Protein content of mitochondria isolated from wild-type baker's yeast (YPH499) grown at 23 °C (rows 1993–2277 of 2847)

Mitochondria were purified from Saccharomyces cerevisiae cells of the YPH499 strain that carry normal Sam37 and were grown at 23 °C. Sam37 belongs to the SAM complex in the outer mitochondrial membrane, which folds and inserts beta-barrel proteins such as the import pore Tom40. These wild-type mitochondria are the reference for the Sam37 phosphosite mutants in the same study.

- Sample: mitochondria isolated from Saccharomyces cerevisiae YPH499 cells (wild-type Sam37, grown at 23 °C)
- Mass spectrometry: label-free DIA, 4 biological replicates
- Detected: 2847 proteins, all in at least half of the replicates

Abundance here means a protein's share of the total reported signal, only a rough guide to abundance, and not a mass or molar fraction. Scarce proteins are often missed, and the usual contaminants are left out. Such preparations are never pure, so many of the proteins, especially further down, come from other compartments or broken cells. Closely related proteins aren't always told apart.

| Rank | Gene name | Name | Share (ppm) | Detected in |
| --- | --- | --- | --- | --- |
| 1993 | PUS6 | tRNA pseudouridine(31) synthase | 14 | 4/4 |
| 1994 | NPL3 | Serine/arginine (SR)-type shuttling mRNA binding protein NPL3 | 14 | 4/4 |
| 1995 | COQ10 | Coenzyme Q-binding protein COQ10, mitochondrial | 14 | 4/4 |
| 1996 | MDM31 | Mitochondrial distribution and morphology protein 31 | 14 | 4/4 |
| 1997 | RRB1 | Ribosome assembly protein RRB1 | 14 | 4/4 |
| 1998 | DED81 | Asparagine--tRNA ligase, cytoplasmic | 14 | 4/4 |
| 1999 | ARD1 | N-terminal acetyltransferase A complex catalytic subunit ARD1 | 14 | 4/4 |
| 2000 | YPL245W | Uncharacterized protein YPL245W | 14 | 4/4 |
| 2001 | SSZ1 | Ribosome-associated complex subunit SSZ1 | 14 | 4/4 |
| 2002 | PTM1 | Membrane protein PTM1 | 14 | 4/4 |
| 2003 | GRE2 | NADPH-dependent methylglyoxal reductase GRE2 | 14 | 3/4 |
| 2004 | MID1 | Stretch-activated cation channel MID1 | 14 | 4/4 |
| 2005 | YTM1 | Ribosome biogenesis protein YTM1 | 14 | 4/4 |
| 2006 | YPR1 | Aldehyde reductase YPR1 | 14 | 4/4 |
| 2007 | RPD3 | Histone deacetylase RPD3 | 14 | 4/4 |
| 2008 | MIT1 | Transcriptional regulator MIT1 | 13 | 4/4 |
| 2009 | PUP1 | Proteasome subunit beta type-2 | 13 | 4/4 |
| 2010 | FCY1 | Cytosine deaminase | 13 | 4/4 |
| 2011 | YER152C | Uncharacterized protein YER152C | 13 | 4/4 |
| 2012 | LSM5 | LSM complex subunit LSM5 | 13 | 3/4 |
| 2013 | NOG1 | Nucleolar GTP-binding protein 1 | 13 | 4/4 |
| 2014 | CSF1 | Protein CSF1 | 13 | 4/4 |
| 2015 | ATH1 | Periplasmic acid trehalase ATH1 | 13 | 4/4 |
| 2016 | ICL1 | Isocitrate lyase | 13 | 4/4 |
| 2017 | IES5 | Ino eighty subunit 5 | 13 | 4/4 |
| 2018 | PRE4 | Proteasome subunit beta type-7 | 13 | 3/4 |
| 2019 | FMP33 | Mitochondrial membrane protein FMP33 | 13 | 4/4 |
| 2020 | COA4 | Cytochrome oxidase assembly factor 4 | 13 | 4/4 |
| 2021 | AVT7 | Vacuolar amino acid transporter 7 | 13 | 4/4 |
| 2022 | BCH1 | Protein BCH1 | 13 | 4/4 |
| 2023 | DUS1 | tRNA-dihydrouridine(16/17) synthase [NAD(P)(+)] | 13 | 4/4 |
| 2024 | RRT6 | Regulator of rDNA transcription protein 6 | 13 | 4/4 |
| 2025 | VPS29 | Vacuolar protein sorting-associated protein 29 | 13 | 4/4 |
| 2026 | SAS10 | Something about silencing protein 10 | 13 | 4/4 |
| 2027 | BOS1 | Protein transport protein BOS1 | 13 | 4/4 |
| 2028 | YLR001C | FAS1 domain-containing protein YLR001C | 13 | 4/4 |
| 2029 | GCD1 | Translation initiation factor eIF2B subunit gamma | 13 | 4/4 |
| 2030 | LSM2 | LSM complex subunit LSM2 | 13 | 4/4 |
| 2031 | SVL3 | Styryl dye vacuolar localization protein 3 | 13 | 4/4 |
| 2032 | RAD27 | Flap endonuclease 1 | 13 | 4/4 |
| 2033 | LTE1 | Guanine nucleotide exchange factor LTE1 | 13 | 4/4 |
| 2034 | YOR289W | Uncharacterized protein YOR289W | 13 | 4/4 |
| 2035 | HEM2 | Delta-aminolevulinic acid dehydratase | 13 | 4/4 |
| 2036 | GLC3 | 1,4-alpha-glucan-branching enzyme | 13 | 4/4 |
| 2037 | PPG1 | Serine/threonine-protein phosphatase PP2A-like PPG1 | 13 | 4/4 |
| 2038 | YNR048W | Phospholipid-transporting ATPase accessory subunit CRF1 | 13 | 3/4 |
| 2039 | CAP1 | F-actin-capping protein subunit alpha | 13 | 4/4 |
| 2040 | ALD2 | Aldehyde dehydrogenase [NAD(P)+] 1 | 13 | 4/4 |
| 2041 | ATG32 | Autophagy-related protein 32 | 13 | 4/4 |
| 2042 | EMG1 | Ribosomal RNA small subunit methyltransferase NEP1 | 13 | 4/4 |
| 2043 | STE13 | Dipeptidyl aminopeptidase A | 13 | 4/4 |
| 2044 | CCT7 | T-complex protein 1 subunit eta | 13 | 4/4 |
| 2045 | CTA1 | Peroxisomal catalase A | 13 | 4/4 |
| 2046 | TAF4 | Transcription initiation factor TFIID subunit 4 | 13 | 4/4 |
| 2047 | PUT4 | Proline-specific permease | 13 | 4/4 |
| 2048 | GLO3 | ADP-ribosylation factor GTPase-activating protein GLO3 | 13 | 3/4 |
| 2049 | DGA1 | Diacylglycerol O-acyltransferase 1 | 13 | 4/4 |
| 2050 | THR1 | Homoserine kinase | 13 | 4/4 |
| 2051 | PKH1 | Serine/threonine-protein kinase PKH1 | 13 | 4/4 |
| 2052 | SUM1 | Suppressor of mar1-1 protein | 13 | 4/4 |
| 2053 | INO1 | Inositol-3-phosphate synthase | 13 | 4/4 |
| 2054 | UBP7 | Ubiquitin carboxyl-terminal hydrolase 7 | 13 | 4/4 |
| 2055 | OPI3 | Phosphatidyl-N-methylethanolamine N-methyltransferase | 13 | 4/4 |
| 2056 | MSC2 | Probable zinc transporter MSC2 | 13 | 4/4 |
| 2057 | SEC31 | Protein transport protein SEC31 | 13 | 4/4 |
| 2058 | PRY2 | Protein PRY2 | 13 | 4/4 |
| 2059 | RPL31B | Large ribosomal subunit protein eL31B | 13 | 4/4 |
| 2060 | PYP1 | Polyol phosphate phosphatase PYP1 | 13 | 4/4 |
| 2061 | SRV2 | Adenylyl cyclase-associated protein | 13 | 4/4 |
| 2062 | PRE7 | Proteasome subunit beta type-6 | 13 | 3/4 |
| 2063 | SOL3 | 6-phosphogluconolactonase 3 | 13 | 4/4 |
| 2064 | SSA2 | Heat shock protein SSA2 | 12 | 4/4 |
| 2065 | CRM2 | Homeostatic regulator of DAG | 12 | 4/4 |
| 2066 | GPB2 | Guanine nucleotide-binding protein subunit beta 2 | 12 | 3/4 |
| 2067 | SPA2 | Protein SPA2 | 12 | 4/4 |
| 2068 | GCN1 | eIF-2-alpha kinase activator GCN1 | 12 | 4/4 |
| 2069 | PGM2 | Phosphoglucomutase 2 | 12 | 4/4 |
| 2070 | YLR419W | Putative ATP-dependent RNA helicase YLR419W | 12 | 4/4 |
| 2071 | QDR3 | Quinidine resistance protein 3 | 12 | 4/4 |
| 2072 | RLI1 | Translation initiation factor RLI1 | 12 | 4/4 |
| 2073 | AVT4 | Vacuolar amino acid transporter 4 | 12 | 4/4 |
| 2074 | PEX2 | Peroxisomal biogenesis factor 2 | 12 | 4/4 |
| 2075 | IES3 | Ino eighty subunit 3 | 12 | 4/4 |
| 2076 | YHR122W | MIP18 family protein YHR122W | 12 | 3/4 |
| 2077 | NIP1 | Eukaryotic translation initiation factor 3 subunit C | 12 | 4/4 |
| 2078 | GNT1 | Glucose N-acetyltransferase 1 | 12 | 4/4 |
| 2079 | SMT3 | Ubiquitin-like protein SMT3 | 12 | 4/4 |
| 2080 | YGL185C | Putative 2-hydroxyacid dehydrogenase YGL185C | 12 | 4/4 |
| 2081 | MMS2 | Ubiquitin-conjugating enzyme variant MMS2 | 12 | 4/4 |
| 2082 | RPB5 | DNA-directed RNA polymerases I, II, and III subunit RPABC1 | 12 | 4/4 |
| 2083 | ENT1 | Epsin-1 | 12 | 4/4 |
| 2084 | YCG1 | Condensin complex subunit 3 | 12 | 4/4 |
| 2085 | GRE3 | NADPH-dependent aldose reductase GRE3 | 12 | 4/4 |
| 2086 | YIF1 | Protein transport protein YIF1 | 12 | 4/4 |
| 2087 | RPN1 | 26S proteasome regulatory subunit RPN1 | 12 | 4/4 |
| 2088 | NBA1 | Protein NBA1 | 12 | 4/4 |
| 2089 | RPB10 | DNA-directed RNA polymerases I, II, and III subunit RPABC5 | 12 | 4/4 |
| 2090 | YKL107W | Uncharacterized oxidoreductase YKL107W | 12 | 4/4 |
| 2091 | DAP1 | Damage response protein 1 | 12 | 4/4 |
| 2092 | ARX1 | Probable metalloprotease ARX1 | 12 | 4/4 |
| 2093 | LOC1 | 60S ribosomal subunit assembly/export protein LOC1 | 12 | 4/4 |
| 2094 | SNF1 | Carbon catabolite-derepressing protein kinase | 12 | 4/4 |
| 2095 | ARC35 | Actin-related protein 2/3 complex subunit 2 | 12 | 4/4 |
| 2096 | PKH2 | Serine/threonine-protein kinase PKH2 | 12 | 4/4 |
| 2097 | LCB5 | Sphingoid long chain base kinase 5 | 12 | 4/4 |
| 2098 | MCM3 | DNA replication licensing factor MCM3 | 12 | 4/4 |
| 2099 | YJR096W | Uncharacterized oxidoreductase YJR096W | 12 | 4/4 |
| 2100 | LEU2 | 3-isopropylmalate dehydrogenase | 12 | 4/4 |
| 2101 | EPT1 | Choline/ethanolaminephosphotransferase 1 | 12 | 4/4 |
| 2102 | CIC1 | Proteasome-interacting protein CIC1 | 12 | 4/4 |
| 2103 | MET22 | 3'(2'),5'-bisphosphate nucleotidase | 12 | 4/4 |
| 2104 | CCA1 | CCA tRNA nucleotidyltransferase, mitochondrial | 12 | 4/4 |
| 2105 | SFH1 | Chromatin structure-remodeling complex subunit SFH1 | 12 | 4/4 |
| 2106 | SDS24 | Protein SDS24 | 12 | 4/4 |
| 2107 | YJL016W | Uncharacterized protein YJL016W | 12 | 4/4 |
| 2108 | LDB19 | Protein LDB19 | 12 | 4/4 |
| 2109 | MNL2 | Putative endoplasmic reticulum mannosidase MNL2 | 12 | 4/4 |
| 2110 | PEX28 | Peroxisomal membrane protein PEX28 | 12 | 4/4 |
| 2111 | SEC6 | Exocyst complex component SEC6 | 12 | 4/4 |
| 2112 | NUP42 | Nucleoporin NUP42 | 12 | 4/4 |
| 2113 | EXG1 | Glucan 1,3-beta-glucosidase I/II | 12 | 3/4 |
| 2114 | KHA1 | K(+)/H(+) antiporter 1 | 12 | 4/4 |
| 2115 | NPL6 | Chromatin structure-remodeling complex subunit RSC7 | 12 | 4/4 |
| 2116 | YPR148C | Uncharacterized protein YPR148C | 12 | 4/4 |
| 2117 | PAM1 | Protein PAM1 | 11 | 4/4 |
| 2118 | TPS2 | Trehalose-phosphatase | 11 | 4/4 |
| 2119 | MOB1 | DBF2 kinase activator protein MOB1 | 11 | 4/4 |
| 2120 | TY1B-PL | Transposon Ty1-PL Gag-Pol polyprotein | 11 | 4/4 |
| 2121 | TRP2 | Anthranilate synthase component 1 | 11 | 4/4 |
| 2122 | MCM6 | DNA replication licensing factor MCM6 | 11 | 4/4 |
| 2123 | VPS4 | Vacuolar protein sorting-associated protein 4 | 11 | 4/4 |
| 2124 | MEX67 | mRNA export factor MEX67 | 11 | 4/4 |
| 2125 | RSC2 | Chromatin structure-remodeling complex subunit RSC2 | 11 | 4/4 |
| 2126 | SFT1 | Protein transport protein SFT1 | 11 | 4/4 |
| 2127 | URA5 | Orotate phosphoribosyltransferase 1 | 11 | 4/4 |
| 2128 | CRN1 | Coronin-like protein | 11 | 4/4 |
| 2129 | SPE3 | Spermidine synthase SPE3 | 11 | 4/4 |
| 2130 | YLR257W | Uncharacterized protein YLR257W | 11 | 4/4 |
| 2131 | YKL033W-A | Probable pseudouridine-5'-phosphatase YKL033W-A | 11 | 4/4 |
| 2132 | HIS7 | Imidazole glycerol phosphate synthase hisHF | 11 | 4/4 |
| 2133 | REE1 | Regulation of enolase protein 1 | 11 | 4/4 |
| 2134 | SIP3 | Membrane-anchored lipid-binding protein SIP3 | 11 | 4/4 |
| 2135 | CKB1 | Casein kinase II subunit beta | 11 | 4/4 |
| 2136 | PER33 | Pore and endoplasmic reticulum protein of 33 kDa | 11 | 4/4 |
| 2137 | ERP5 | Protein ERP5 | 11 | 4/4 |
| 2138 | DRS1 | ATP-dependent RNA helicase DRS1 | 11 | 4/4 |
| 2139 | LYS20 | Homocitrate synthase, cytosolic isozyme | 11 | 4/4 |
| 2140 | YIP3 | Prenylated Rab acceptor 1 | 11 | 4/4 |
| 2141 | MRS3 | Mitochondrial RNA-splicing protein MRS3 | 11 | 4/4 |
| 2142 | VAM3 | Syntaxin VAM3 | 11 | 4/4 |
| 2143 | RSC30 | Chromatin structure-remodeling complex protein RSC30 | 11 | 4/4 |
| 2144 | DOP1 | Protein DOP1 | 11 | 4/4 |
| 2145 | BUD9 | Bud site selection protein 9 | 11 | 4/4 |
| 2146 | PMT5 | Dolichyl-phosphate-mannose--protein mannosyltransferase 5 | 11 | 4/4 |
| 2147 | SMX2 | Small nuclear ribonucleoprotein G | 11 | 4/4 |
| 2148 | NEW1 | [NU+] prion formation protein 1 | 11 | 4/4 |
| 2149 | CBK1 | Serine/threonine-protein kinase CBK1 | 11 | 4/4 |
| 2150 | DBP6 | ATP-dependent RNA helicase DBP6 | 11 | 4/4 |
| 2151 | YJR149W | Putative nitronate monooxygenase | 11 | 4/4 |
| 2152 | TSL1 | Trehalose synthase complex regulatory subunit TSL1 | 11 | 4/4 |
| 2153 | SEC28 | Coatomer subunit epsilon | 11 | 4/4 |
| 2154 | MKT1 | Post-transcriptional regulator MKT1 | 11 | 4/4 |
| 2155 | PGM1 | Phosphoglucomutase 1 | 11 | 4/4 |
| 2156 | RPT4 | 26S proteasome subunit RPT4 | 11 | 4/4 |
| 2157 | MRX5 | MIOREX complex component 5 | 11 | 4/4 |
| 2158 | YMR099C | Glucose-6-phosphate 1-epimerase | 11 | 4/4 |
| 2159 | NCL1 | Multisite-specific tRNA:(cytosine-C(5))-methyltransferase | 11 | 4/4 |
| 2160 | ATG34 | Autophagy-related protein 34 | 11 | 4/4 |
| 2161 | FRT1 | Protein HPH1 | 11 | 4/4 |
| 2162 | ADD37 | Alpha1-proteinase inhibitor-degradation deficient protein 37 | 11 | 2/4 |
| 2163 | VMA10 | V-type proton ATPase subunit G | 11 | 4/4 |
| 2164 | FMP16 | Protein FMP16, mitochondrial | 11 | 4/4 |
| 2165 | MNN1 | Alpha-1,3-mannosyltransferase MNN1 | 11 | 4/4 |
| 2166 | EXO5 | Exonuclease V, mitochondrial | 11 | 4/4 |
| 2167 | TY1B-BR/TY1B-GR3/TY1B-PL | Transposon Ty1-BR Gag-Pol polyprotein | 11 | 4/4 |
| 2168 | KIN4 | Serine/threonine-protein kinase KIN4 | 11 | 4/4 |
| 2169 | BAP2 | Leu/Val/Ile amino-acid permease | 10 | 4/4 |
| 2170 | RPP1A | Large ribosomal subunit protein P1A | 10 | 3/4 |
| 2171 | TSC11 | Target of rapamycin complex 2 subunit TSC11 | 10 | 4/4 |
| 2172 | TKL2 | Transketolase 2 | 10 | 4/4 |
| 2173 | FAR11 | Factor arrest protein 11 | 10 | 4/4 |
| 2174 | ZNG1 | Zinc-regulated GTPase metalloprotein activator 1 | 10 | 4/4 |
| 2175 | SEC39 | Protein transport protein SEC39 | 10 | 4/4 |
| 2176 | PIN2 | [PSI+] induction protein 2 | 10 | 4/4 |
| 2177 | TFS1 | Carboxypeptidase Y inhibitor | 10 | 4/4 |
| 2178 | FUN26 | Nucleoside transporter FUN26 | 10 | 4/4 |
| 2179 | CMD1 | Calmodulin | 10 | 4/4 |
| 2180 | SBH1 | Protein transport protein SBH1 | 10 | 4/4 |
| 2181 | PUT1 | Proline dehydrogenase, mitochondrial | 10 | 4/4 |
| 2182 | CRZ1 | Transcriptional regulator CRZ1 | 10 | 4/4 |
| 2183 | PHO87 | Inorganic phosphate transporter PHO87 | 10 | 4/4 |
| 2184 | YDR514C | Uncharacterized protein YDR514C | 10 | 4/4 |
| 2185 | GPR1 | G protein-coupled receptor GPR1 | 10 | 4/4 |
| 2186 | COS8 | Protein COS8 | 10 | 4/4 |
| 2187 | SEH1 | Nucleoporin SEH1 | 10 | 4/4 |
| 2188 | NPY1 | NAD-capped RNA hydrolase NPY1 | 10 | 4/4 |
| 2189 | GLN4 | Glutamine--tRNA ligase | 10 | 4/4 |
| 2190 | LSB3 | LAS seventeen-binding protein 3 | 10 | 4/4 |
| 2191 | CAC2 | Chromatin assembly factor 1 subunit B | 10 | 4/4 |
| 2192 | MYO1 | Myosin-1 | 10 | 4/4 |
| 2193 | TMA10 | Translation machinery-associated protein 10 | 10 | 2/4 |
| 2194 | DEG1 | tRNA pseudouridine(38/39) synthase | 10 | 4/4 |
| 2195 | GIP2 | GLC7-interacting protein 2 | 10 | 4/4 |
| 2196 | YMR102C | WD repeat-containing protein YMR102C | 10 | 4/4 |
| 2197 | SKM1 | Serine/threonine-protein kinase SKM1 | 10 | 4/4 |
| 2198 | NUG1 | Nuclear GTP-binding protein NUG1 | 10 | 4/4 |
| 2199 | BUD8 | Bud site selection protein 8 | 10 | 3/4 |
| 2200 | YKE2 | Prefoldin subunit 6 | 10 | 4/4 |
| 2201 | PRE1 | Proteasome subunit beta type-4 | 9.9 | 4/4 |
| 2202 | PRT1 | Eukaryotic translation initiation factor 3 subunit B | 9.9 | 4/4 |
| 2203 | MSB2 | Signaling mucin MSB2 | 9.9 | 3/4 |
| 2204 | DNM1 | Dynamin-related protein DNM1 | 9.9 | 4/4 |
| 2205 | DEF1 | RNA polymerase II degradation factor 1 | 9.9 | 4/4 |
| 2206 | PSR1 | Phosphatase PSR1 | 9.9 | 4/4 |
| 2207 | ENA5/ENA2 | Sodium/potassium exporting P-type ATPase 5 | 9.9 | 4/4 |
| 2208 | YBR197C | Uncharacterized protein YBR197C | 9.9 | 4/4 |
| 2209 | TMN3 | Transmembrane 9 superfamily member 3 | 9.9 | 4/4 |
| 2210 | RPF2 | Ribosome biogenesis protein RPF2 | 9.9 | 4/4 |
| 2211 | NGG1 | SAGA complex subunit NGG1 | 9.8 | 4/4 |
| 2212 | DNF3 | Probable phospholipid-transporting ATPase DNF3 | 9.8 | 4/4 |
| 2213 | APA1 | Protein APA1 | 9.8 | 4/4 |
| 2214 | GRX1 | Glutaredoxin-1 | 9.8 | 4/4 |
| 2215 | PXA2 | Peroxisomal long-chain fatty acid import protein 1 | 9.8 | 4/4 |
| 2216 | FRE5 | Ferric reductase transmembrane component 5 | 9.8 | 4/4 |
| 2217 | PWP1 | Periodic tryptophan protein 1 | 9.8 | 3/4 |
| 2218 | RSC6 | Chromatin structure-remodeling complex protein RSC6 | 9.8 | 4/4 |
| 2219 | PRS5 | Ribose-phosphate pyrophosphokinase 5 | 9.8 | 3/4 |
| 2220 | SUI2 | Eukaryotic translation initiation factor 2 subunit alpha | 9.8 | 4/4 |
| 2221 | LDO45 | Lipid droplet organization protein LDO45 | 9.8 | 4/4 |
| 2222 | DLT1 | Defect at low temperature protein 1 | 9.8 | 4/4 |
| 2223 | LRG1 | Rho-GTPase-activating protein LRG1 | 9.7 | 4/4 |
| 2224 | YNL165W | Uncharacterized protein YNL165W | 9.7 | 4/4 |
| 2225 | RPC19 | DNA-directed RNA polymerases I and III subunit RPAC2 | 9.7 | 4/4 |
| 2226 | EXO70 | Exocyst complex component EXO70 | 9.7 | 4/4 |
| 2227 | RPA190 | DNA-directed RNA polymerase I subunit RPA190 | 9.7 | 4/4 |
| 2228 | CDC39 | General negative regulator of transcription subunit 1 | 9.7 | 4/4 |
| 2229 | IRA2 | Inhibitory regulator protein IRA2 | 9.7 | 4/4 |
| 2230 | NAT1 | N-terminal acetyltransferase A complex subunit NAT1 | 9.7 | 4/4 |
| 2231 | RTG1 | Retrograde regulation protein 1 | 9.7 | 4/4 |
| 2232 | SEC16 | COPII coat assembly protein SEC16 | 9.7 | 4/4 |
| 2233 | DBP9 | ATP-dependent RNA helicase DBP9 | 9.7 | 4/4 |
| 2234 | PCT1 | Choline-phosphate cytidylyltransferase | 9.6 | 4/4 |
| 2235 | HES1 | Oxysterol-binding protein homolog 5 | 9.6 | 4/4 |
| 2236 | UBR1 | E3 ubiquitin-protein ligase UBR1 | 9.6 | 4/4 |
| 2237 | ICT1 | 1-acylglycerol-3-phosphate O-acyltransferase ICT1 | 9.6 | 4/4 |
| 2238 | EUC1 | Transcription factor-like protein EUC1 | 9.6 | 4/4 |
| 2239 | TRX2 | Thioredoxin-2 | 9.6 | 4/4 |
| 2240 | YDR018C | Uncharacterized acyltransferase YDR018C | 9.6 | 4/4 |
| 2241 | SRO9 | RNA-binding protein SRO9 | 9.6 | 4/4 |
| 2242 | GET4 | Golgi to ER traffic protein 4 | 9.6 | 4/4 |
| 2243 | CUZ1 | CDC48-associated ubiquitin-like/zinc finger protein 1 | 9.5 | 4/4 |
| 2244 | APL2 | AP-1 complex subunit beta-1 | 9.5 | 3/4 |
| 2245 | MST28 | Multicopy suppressor of SEC21 protein 28 | 9.5 | 4/4 |
| 2246 | ICE2 | Protein ICE2 | 9.5 | 4/4 |
| 2247 | MPO1 | 2-hydroxy-palmitic acid dioxygenase MPO1 | 9.5 | 3/4 |
| 2248 | MDN1 | Midasin | 9.5 | 3/4 |
| 2249 | PHO2 | Regulatory protein PHO2 | 9.5 | 3/4 |
| 2250 | EAR1 | Protein EAR1 | 9.5 | 3/4 |
| 2251 | ATG14 | Autophagy-related protein 14 | 9.4 | 4/4 |
| 2252 | RPO26 | DNA-directed RNA polymerases I, II, and III subunit RPABC2 | 9.4 | 4/4 |
| 2253 | DCS2 | Inactive diphosphatase DCS2 | 9.4 | 4/4 |
| 2254 | LSM1 | LSM1-LSM7 complex subunit LSM1 | 9.4 | 4/4 |
| 2255 | TAM41 | Phosphatidate cytidylyltransferase, mitochondrial | 9.4 | 4/4 |
| 2256 | ARC18 | Actin-related protein 2/3 complex subunit 3 | 9.3 | 4/4 |
| 2257 | JSN1 | Protein JSN1 | 9.3 | 3/4 |
| 2258 | SLM4 | Protein SLM4 | 9.3 | 4/4 |
| 2259 | CNM67 | Chaotic nuclear migration protein 67 | 9.3 | 4/4 |
| 2260 | SRX1 | Sulfiredoxin | 9.3 | 4/4 |
| 2261 | UTP21 | U3 small nucleolar RNA-associated protein 21 | 9.3 | 4/4 |
| 2262 | IGO1 | mRNA stability protein IGO1 | 9.3 | 3/4 |
| 2263 | LST4 | Protein LST4 | 9.2 | 4/4 |
| 2264 | PIF1 | ATP-dependent DNA helicase PIF1 | 9.2 | 4/4 |
| 2265 | PRS1 | Ribose-phosphate pyrophosphokinase 1 | 9.2 | 4/4 |
| 2266 | DJP1 | DnaJ-like protein 1 | 9.2 | 3/4 |
| 2267 | AAP1 | Alanine/arginine aminopeptidase | 9.2 | 4/4 |
| 2268 | GLO1 | Glyoxalase I | 9.2 | 4/4 |
| 2269 | UFD1 | Ubiquitin fusion degradation protein 1 | 9.1 | 4/4 |
| 2270 | CTT1 | Catalase T | 9.1 | 4/4 |
| 2271 | GIN4 | Serine/threonine-protein kinase GIN4 | 9.1 | 4/4 |
| 2272 | RPN8 | 26S proteasome regulatory subunit RPN8 | 9.1 | 4/4 |
| 2273 | CUE5 | Ubiquitin-binding protein CUE5 | 9.1 | 4/4 |
| 2274 | SOF1 | Protein SOF1 | 9.1 | 4/4 |
| 2275 | INA22 | Inner membrane assembly complex subunit 22 | 9.1 | 4/4 |
| 2276 | RQC2 | Ribosome quality control complex subunit 2 | 9.1 | 3/4 |
| 2277 | GPC1 | Glycerophosphocholine acyltransferase 1 | 9.1 | 4/4 |